# M0XT28 (Uncharacterized protein) in Hordeum vulgare

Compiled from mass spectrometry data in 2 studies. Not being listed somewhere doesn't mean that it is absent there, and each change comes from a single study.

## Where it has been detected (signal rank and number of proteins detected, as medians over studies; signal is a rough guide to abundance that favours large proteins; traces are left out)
root; rank 770 of 1900 (1 study)
shoot; rank 860 of 1800 (1 study)
root tip; rank 1700 of 3900 (1 study)